**ECSIT – Evolutionarily conserved signaling intermediate in Toll pathway, mitochondrial in Drosophila melanogaster**

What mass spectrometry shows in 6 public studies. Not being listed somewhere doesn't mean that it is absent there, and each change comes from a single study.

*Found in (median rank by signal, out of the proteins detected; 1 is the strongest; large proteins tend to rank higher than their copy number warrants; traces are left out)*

* flight muscle  no. 1000 of 2200 (1 study)
* whole body  no. 2800 of 4900 (2 studies, 2000 to 3500)
* head  no. 3100 of 5800 (2 studies, 3000 to 3100)
* testis  no. 3800 of 5700 (1 study)

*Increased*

* P. entomophila infection (6 h) vs uninfected [dissected guts of adult male Drosophila melanogaster]: 2× (n=5)
* P. entomophila infection (16 h) vs uninfected [dissected guts of adult male Drosophila melanogaster]: 2.4× (n=5)